## Bos taurus NAT1, Arylamine N-acetyltransferase 1

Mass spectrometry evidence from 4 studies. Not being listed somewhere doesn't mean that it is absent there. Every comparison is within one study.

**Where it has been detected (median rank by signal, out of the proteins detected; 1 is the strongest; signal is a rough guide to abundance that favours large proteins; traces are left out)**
- kidney [#1200 of 5200 (1 study)]
- rumen epithelium [#1100 of 3000 (1 study)]
- soft palate epithelial cells (Bos taurus with Foot-and-mouth disease virus) [#1400 of 2400 (1 study)]

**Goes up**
- heat inactivation after EV depletion vs no heat inactivation, in small extracellular vesicles isolated by ultracentrifugation from foetal bovine serum: 1.8× (n=3)
- heat inactivation after EV depletion vs heat inactivation before EV depletion, in small extracellular vesicles isolated by ultracentrifugation from foetal bovine serum: 2× (n=3)